**Homo sapiens NT5DC2 – 5'-nucleotidase domain-containing protein 2 (entries 1 to 205 of 617)**

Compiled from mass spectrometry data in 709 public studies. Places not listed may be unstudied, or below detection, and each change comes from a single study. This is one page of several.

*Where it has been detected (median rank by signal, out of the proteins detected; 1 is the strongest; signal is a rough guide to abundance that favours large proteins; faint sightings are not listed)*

- GSC456 glioblastoma stem cells — no. 650 of 7000 (1 study)
- pheochromocytoma cells — no. 540 of 3600 (1 study)
- NCI-H660 cells — no. 910 of 9500 (1 study)
- paraganglioma — no. 640 of 3500 (1 study)
- prostate tumor orthograft (Homo sapiens with Mus musculus) — no. 640 of 3000 (1 study)
- glioma stem cells — no. 1000 of 7000 (3 studies, 970 to 2200)
- HEK293 Flp-In cells — no. 1100 of 8400 (1 study)
- Merkel cell carcinoma xenograft tumor (Homo sapiens with Mus musculus) — no. 1300 of 11000 (1 study)
- iPS cells — no. 760 of 3400 (5 studies, 680 to 1800)
- neural stem cells — no. 1200 of 8400 (2 studies, 750 to 1700)
- anterior lens capsule — no. 1000 of 5500 (1 study)
- iPSC-derived astrocytes — no. 1100 of 6800 (4 studies, 740 to 1700)
- D283 Med cells — no. 1400 of 9600 (1 study)
- bone marrow mesenchymal stem cells — no. 1100 of 5500 (2 studies, 760 to 1400)
- stem cell-derived cerebral organoids — no. 1100 of 5600 (1 study)
- iPSC-derived neurons — no. 1200 of 6900 (5 studies, 690 to 2300)
- BE(2)-C cells — no. 1100 of 5400 (2 studies, 940 to 1200)
- iPSC-derived neural cells — no. 1300 of 8300 (1 study)
- iPSC-derived dopaminergic neurons — no. 1400 of 8800 (1 study)
- medulloblastoma tumor — no. 1400 of 8300 (1 study)
- choroid plexus organoids — no. 1200 of 6300 (1 study)
- iPSC-derived endothelial cells — no. 1300 of 6700 (1 study)
- induced neurons — no. 1200 of 5900 (5 studies, 480 to 1800)
- differentiated neurons — no. 900 of 3200 (1 study)
- iPSC-derived cardiac cells — no. 1300 of 6800 (1 study)
- LNCaP cells — no. 1200 of 5000 (8 studies, middle half 1000 to 1400)
- astrocytes (Homo sapiens with Severe acute respiratory syndrome coronavirus 2) — no. 1200 of 5600 (1 study)
- IMR-32 cells — no. 930 of 3200 (1 study)
- astrocytes (Homo sapiens with Human immunodeficiency virus 1 with Severe acute respiratory syndrome coronavirus 2) — no. 1200 of 5600 (1 study)
- lens — no. 500 of 880 (2 studies, 430 to 560)
- IMR-90 cells — no. 1400 of 7500 (1 study)
- lentoid bodies — no. 1600 of 8700 (1 study)
- differentiated neural progenitor cells — no. 1300 of 5900 (1 study)
- embryonic stem cells — no. 1400 of 7100 (6 studies, 910 to 4000)
- valve interstitial cells — no. 1500 of 7600 (1 study)
- glioblastoma stem cells — no. 960 of 2900 (2 studies, 810 to 1100)
- SH-SY5Y cells — no. 1500 of 7100 (15 studies, middle half 1100 to 1600)
- iPSC-derived neuronal cells — no. 1600 of 7600 (1 study)
- induced pluripotent stem cells — no. 1500 of 7300 (17 studies, middle half 1200 to 1900)
- blood outgrowth endothelial cells — no. 1700 of 8300 (1 study)
- SF188 cells — no. 960 of 2800 (1 study)
- adrenal gland — no. 1500 of 6900 (2 studies, 1500 to 1600)
- HSMM-C3 cells — no. 1200 of 4100 (1 study)
- neuroepithelial stem cells — no. 1000 of 3200 (1 study)
- HAP1 cells — no. 1600 of 7000 (12 studies, middle half 1500 to 1900)
- medulloblastoma — no. 1600 of 7700 (2 studies, 1400 to 1900)
- LUHMES cells — no. 1300 of 4700 (2 studies)
- osteoblasts — no. 1600 of 7100 (1 study)
- brain microvascular endothelial cells — no. 1300 of 4900 (5 studies, 1200 to 3400)
- PeTa cells — no. 1200 of 3700 (1 study)
- MRC-5 cells — no. 1500 of 5900 (1 study)
- Huh7 cells (Homo sapiens with MERS coronavirus) — no. 1600 of 6900 (1 study)
- telencephalic organoids — no. 1500 of 5900 (1 study)
- hESC-derived organoids — no. 1600 of 7200 (1 study)
- MRC-5 cells (Homo sapiens with Simian adenovirus Y25 with Severe acute respiratory syndrome coronavirus 2) — no. 1500 of 5900 (1 study)
- osteosarcoma cells — no. 1700 of 7100 (1 study)
- hepatic stellate cells — no. 1600 of 6400 (1 study)
- RH36 cells — no. 1300 of 4300 (1 study)
- KGN cells — no. 1300 of 4100 (1 study)
- proximal tubular epithelial cells — no. 1600 of 6400 (1 study)
- OV231 cells — no. 1700 of 7200 (1 study)
- cerebral organoids — no. 1500 of 5700 (8 studies, middle half 1400 to 1900)
- LNCaP AI cells — no. 1700 of 6700 (1 study)
- SaOS-2 cells — no. 1700 of 7000 (1 study)
- 22Rv1 cells — no. 1500 of 5600 (6 studies, 1100 to 2600)
- giant cell tumor of bone cells — no. 1800 of 7000 (1 study)
- NT2-D1 cells — no. 1500 of 4800 (1 study)
- liver sinusoidal endothelial cells — no. 1800 of 6800 (1 study)
- lung microvascular endothelial cells — no. 1400 of 4600 (1 study)
- iPSC-derived microglia — no. 1700 of 6500 (3 studies, 1400 to 2000)
- iPSC-derived cardiomyocytes — no. 1700 of 6100 (6 studies, 580 to 3100)
- RD cells — no. 1900 of 7700 (2 studies, 1400 to 2400)
- WaGa cells (Homo sapiens with Merkel cell polyomavirus) — no. 1400 of 4200 (1 study)
- cardiac organoids — no. 1600 of 5200 (2 studies, 950 to 2200)
- NB1 cells — no. 2000 of 8300 (2 studies, 1900 to 2000)
- Expi293F cells — no. 1300 of 3400 (1 study)
- CHLA-266 cells — no. 1100 of 2700 (1 study)
- HD-MB03 cells — no. 1400 of 4300 (2 studies, 1100 to 1800)
- brain organoids (Homo sapiens with Oropouche virus) — no. 1600 of 5200 (1 study)
- pericytes — no. 1800 of 6500 (1 study)
- Flp-In 293 cells — no. 1900 of 7700 (1 study)
- cardiac microtissue — no. 1300 of 3300 (1 study)
- ARPE-19 cells — no. 1800 of 6600 (2 studies, 1600 to 2000)
- Calu-3 cells — no. 1900 of 7400 (2 studies, 1400 to 2500)
- mesenchymal stem cells — no. 1300 of 3300 (3 studies, 1000 to 3400)
- cultured cancer cells — no. 2000 of 8300 (1 study)
- Mast97 cells — no. 2100 of 8700 (1 study)
- 1BR3-hTERT cells — no. 1900 of 7400 (1 study)
- lung endothelial cells — no. 2100 of 8500 (1 study)
- HUVEC — no. 1800 of 6500 (5 studies, 1500 to 2200)
- DKFZ-BT66 cells — no. 1700 of 5700 (1 study)
- iPSC-derived midbrain dopaminergic neurons — no. 1900 of 6800 (2 studies, 1600 to 2100)
- MAST109 cells — no. 2100 of 8700 (1 study)
- iPSC-derived macrophages — no. 1900 of 7200 (2 studies, 1100 to 2800)
- cancer-associated fibroblasts — no. 1900 of 6700 (2 studies, 1500 to 2200)
- U-87 MG cells — no. 1600 of 5200 (4 studies, 1400 to 2500)
- PC-3 cells — no. 1800 of 6400 (9 studies, middle half 1500 to 2400)
- urothelial tumoroids — no. 1400 of 3800 (1 study)
- neural progenitor cells — no. 2000 of 7300 (3 studies, 1600 to 2200)
- kidney tubular epithelial cells — no. 2200 of 9200 (1 study)
- ventricular zone — no. 1200 of 2600 (1 study)
- H9 embryonic stem cells — no. 1600 of 4600 (1 study)
- N/TERT-1 keratinocytes — no. 2000 of 6900 (1 study)
- cortical organoids — no. 1700 of 4900 (4 studies, 560 to 1800)
- TIG-3 cells — no. 2000 of 6700 (1 study)
- bone marrow mesenchymal progenitor cells — no. 1400 of 3500 (1 study)
- SK-N-BE(2)-C cells — no. 1700 of 4700 (1 study)
- diffuse intrinsic pontine glioma cells — no. 1200 of 2600 (1 study)
- liver endothelial cells — no. 2200 of 8400 (1 study)
- iPSC-derived cardioids — no. 1600 of 4600 (1 study)
- astrocytes — no. 1700 of 4800 (2 studies, 1100 to 2300)
- HEK293 cells — no. 2000 of 6800 (37 studies, middle half 1700 to 2500)
- PSN1 cells — no. 2300 of 8900 (1 study)
- bone marrow mesenchymal stromal cells — no. 1900 of 5800 (1 study)
- brain endothelial cells — no. 2300 of 8500 (1 study)
- EA.hy926 cells — no. 2200 of 7900 (2 studies, 1900 to 2500)
- iPSC-derived podocytes — no. 1500 of 3400 (1 study)
- iPSC-derived cortical neurons — no. 1900 of 5500 (2 studies, 1100 to 2600)
- HFFF2 cells — no. 2100 of 6700 (1 study)
- cholangiocytes — no. 2200 of 7500 (1 study)
- Huh7 cells (Homo sapiens with Severe acute respiratory syndrome coronavirus 2) — no. 2200 of 7600 (1 study)
- WM239A cells — no. 2200 of 7200 (1 study)
- cardiac fibroblasts — no. 1300 of 2400 (1 study)
- 293T cells (Homo sapiens with Severe acute respiratory syndrome coronavirus 2) — no. 2200 of 7600 (1 study)
- adrenal medulla — no. 1300 of 2400 (1 study)
- midbrain organoids — no. 2100 of 6300 (1 study)
- colon organoids — no. 2300 of 7500 (1 study)
- VCaP cells — no. 2100 of 6300 (2 studies, 1500 to 2600)
- T-REx-293 cells — no. 2200 of 7100 (2 studies, 2100 to 2300)
- CuFi-5 cells — no. 1600 of 3700 (1 study)
- cardiac endothelial cells — no. 2400 of 8400 (1 study)
- Ishikawa cells — no. 1900 of 5400 (2 studies, 1600 to 2200)
- LS180 cells — no. 2800 of 11000 (1 study)
- LN-229 cells — no. 1400 of 2900 (1 study)
- KCNR cells — no. 2500 of 8700 (1 study)
- Huh7 xenograft tumor (Homo sapiens with Mus musculus) — no. 1800 of 4400 (1 study)
- aortic smooth muscle cells — no. 1900 of 5300 (1 study)
- patient-derived glioblastoma cells — no. 1700 of 4100 (1 study)
- temporal artery — no. 1700 of 4200 (1 study)
- Huh7 cells (Homo sapiens with SARS coronavirus) — no. 2200 of 6500 (1 study)
- craniopharyngioma — no. 1600 of 3600 (1 study)
- glioblastoma cells — no. 2200 of 6800 (4 studies, 1100 to 3700)
- pericytes (Homo sapiens with Human immunodeficiency virus 1 with Severe acute respiratory syndrome coronavirus 2) — no. 2200 of 6500 (1 study)
- Calu-3 cells (Homo sapiens with Severe acute respiratory syndrome coronavirus 2) — no. 2300 of 7400 (4 studies, 1800 to 2700)
- RPE1 cells — no. 1800 of 4600 (3 studies, 830 to 2300)
- OECM-1 cells — no. 2200 of 6700 (1 study)
- U2OS cells — no. 2200 of 6500 (14 studies, middle half 1900 to 2500)
- GAMG cells — no. 2300 of 7000 (2 studies, 1400 to 3100)
- MelJuSo cells — no. 2200 of 6700 (1 study)
- iPSC-derived astrocytes (Homo sapiens with JC polyomavirus) — no. 2400 of 7600 (1 study)
- Huh7 cells — no. 2400 of 7600 (7 studies, 1700 to 6100)
- pericytes (Homo sapiens with Severe acute respiratory syndrome coronavirus 2) — no. 2200 of 6500 (1 study)
- embryoid bodies — no. 2300 of 7200 (1 study)
- breast tumor — no. 2000 of 5400 (2 studies, 1600 to 2400)
- NB4 cells — no. 2100 of 6000 (1 study)
- induced hepatocytes — no. 2100 of 5900 (1 study)
- HT-1080 cells — no. 2500 of 8200 (3 studies, 2400 to 3100)
- limbal epithelial stem cells — no. 1800 of 4100 (1 study)
- HEK293T cells — no. 2100 of 5600 (37 studies, middle half 1600 to 2600)
- pluripotent stem cells — no. 2100 of 5600 (1 study)
- SU.86.86 cells — no. 2500 of 7900 (1 study)
- aortic endothelial cells — no. 2200 of 6100 (2 studies)
- kidney endothelial cells — no. 2600 of 8500 (1 study)
- OE33 cells — no. 2100 of 5500 (1 study)
- OVCAR-3 cells — no. 2700 of 8700 (2 studies, 2500 to 2900)
- A2780 cells — no. 2500 of 7300 (3 studies, 1600 to 2500)
- Caco-2 cells — no. 2400 of 6800 (3 studies, 1600 to 2500)
- QBI-293 cells — no. 2400 of 7000 (1 study)
- HFF-1 cells — no. 2500 of 7200 (2 studies, 2200 to 2700)
- Caco-2 cells (Homo sapiens with Severe acute respiratory syndrome coronavirus 2) — no. 2300 of 6300 (2 studies, 2200 to 2500)
- HMC3 cells — no. 2700 of 8100 (2 studies, 2400 to 2900)
- SK-N-BE(2) cells — no. 2400 of 6600 (2 studies, 1500 to 3300)
- Hep3B2.1-7 cells — no. 2400 of 6600 (1 study)
- retinal pigment epithelium — no. 2500 of 7100 (1 study)
- 293T cells — no. 2200 of 5400 (2 studies)
- pancreatic cancer cells — no. 2400 of 6300 (3 studies, 2300 to 3500)
- T24 cells — no. 2400 of 6400 (2 studies, 1900 to 2800)
- iPSC-derived cardiomyocyte differentiation culture — no. 2000 of 4400 (1 study)
- H460 cells — no. 2400 of 6500 (1 study)
- SK-MEL-2 cells — no. 2500 of 6600 (1 study)
- MV4-11 cells — no. 2500 of 6700 (5 studies, 1600 to 3400)
- endothelial colony forming cells — no. 2800 of 8300 (1 study)
- bladder cancer cell lines — no. 2100 of 4900 (1 study)
- pancreatic islets — no. 2600 of 6900 (1 study)
- LGG275 astrocytoma cells — no. 2200 of 5300 (1 study)
- lung — no. 2900 of 8800 (3 studies, 2800 to 6300)
- bronchial epithelial cells — no. 2300 of 5500 (1 study)
- GP2d cells — no. 2400 of 6200 (1 study)
- C-28/I2 cells — no. 1900 of 3800 (1 study)
- HPNE cells — no. 2200 of 4900 (1 study)
- gingival fibroblasts (Homo sapiens with Human alphaherpesvirus 1) — no. 2200 of 5200 (1 study)
- urothelial tumor cells — no. 1900 of 3700 (1 study)
- HepG2 cells — no. 2500 of 6400 (18 studies, middle half 2200 to 2800)
- umbilical vein endothelial cells — no. 2400 of 5900 (3 studies, 2000 to 3000)
- LX-2 cells — no. 2700 of 7300 (2 studies, 2400 to 2900)
- SK-N-SH cells — no. 1800 of 3300 (1 study)
- jejunal enteroids — no. 2600 of 6700 (1 study)
- OV81.2 cells — no. 2700 of 7200 (1 study)
- pluripotent stem cell-derived neurons — no. 2000 of 4100 (1 study)
- SNU-423 cells — no. 2600 of 6600 (1 study)
- COR-L24 cells — no. 2900 of 8500 (1 study)
- Hs 578T cells — no. 2400 of 5600 (2 studies, 1500 to 3300)
- patient-derived tumoroids — no. 2600 of 6600 (1 study)
- K029A cells — no. 2600 of 6600 (1 study)
- bile duct — no. 2200 of 4600 (1 study)